FAP25, Flagellar Associated Protein 25___(1 of 1) PF11539 - Protein of unknown function (DUF3228) (DUF3228), Chlamydomonas reinhardtii [CHLRE_04g218100v5]

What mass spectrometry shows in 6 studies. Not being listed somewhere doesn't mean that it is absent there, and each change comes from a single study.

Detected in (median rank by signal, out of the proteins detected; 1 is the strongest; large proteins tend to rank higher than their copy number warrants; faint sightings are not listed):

- cultured cells — no. 890 of 2400 (6 studies, 420 to 1500)

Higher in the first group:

- 0.2 M NaCl for 18 h vs onset of NaCl stress (0 h) [cultures of Chlamydomonas reinhardtii low-starch strain CC-4325 sta1-1 grown in TAP medium]: 1.5× (n=2)

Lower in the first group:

- high light for 24 h vs normal light [Chlamydomonas reinhardtii cells grown photoautotrophically in TP medium (strains CC-124, CC-125 and CC-4375 IFT46::YFP)]: 2.9× (n=12)